Title: Spata6 (Spermatogenesis-associated protein 6) in Rattus norvegicus

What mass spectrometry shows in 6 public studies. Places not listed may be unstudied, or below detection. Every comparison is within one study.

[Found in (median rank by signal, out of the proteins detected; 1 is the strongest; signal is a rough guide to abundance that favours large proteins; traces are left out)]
- testis  no. 570 of 3000 (4 studies, 440 to 1700)
- spleen  no. 740 of 2600 (1 study)
- spermatids  no. 1200 of 4200 (1 study)
- skeletal muscle  no. 1400 of 3400 (1 study)
- spermatocytes  no. 2100 of 4300 (1 study)

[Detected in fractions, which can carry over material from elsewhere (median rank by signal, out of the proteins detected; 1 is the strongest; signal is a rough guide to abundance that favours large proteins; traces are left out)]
- spermatids, manchette  no. 40 of 1700 (1 study)

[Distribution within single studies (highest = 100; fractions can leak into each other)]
- testis 100, kidney 73, spleen 72
- skeletal muscle 100, testis 46, lung 16

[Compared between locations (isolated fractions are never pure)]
- testis vs liver, both fresh frozen, in Rattus norvegicus: quantified only in testis frozen (n=4)